Title: Proteasome subunit alpha type (PSMA5), Macaca fascicularis

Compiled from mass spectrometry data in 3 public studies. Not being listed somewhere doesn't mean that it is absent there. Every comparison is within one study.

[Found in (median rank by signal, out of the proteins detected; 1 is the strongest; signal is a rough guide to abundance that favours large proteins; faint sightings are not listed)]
* sperm: rank 330 of 1500 (1 study)
* cerebral cortex: rank 700 of 5300 (1 study)
* spinal cord: rank 760 of 5200 (1 study)

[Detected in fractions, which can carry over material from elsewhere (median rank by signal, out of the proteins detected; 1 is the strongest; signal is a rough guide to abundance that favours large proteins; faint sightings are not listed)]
* cerebral cortex, synaptosomes: rank 800 of 7900 (1 study)